**clpP ATP-dependent Clp protease proteolytic subunit, Mycolicibacterium smegmatis**

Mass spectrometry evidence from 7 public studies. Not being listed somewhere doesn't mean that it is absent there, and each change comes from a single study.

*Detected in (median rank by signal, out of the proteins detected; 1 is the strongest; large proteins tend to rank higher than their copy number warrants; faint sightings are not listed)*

• cultured cells | rank 230 of 3200 (6 studies, 17 to 780)

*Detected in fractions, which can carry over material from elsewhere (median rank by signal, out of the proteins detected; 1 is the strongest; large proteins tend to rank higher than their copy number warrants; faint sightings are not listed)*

• cultured cells, ribosomes | rank 100 of 3100 (1 study)
• cultured cells, soluble fraction | rank 440 of 1600 (1 study)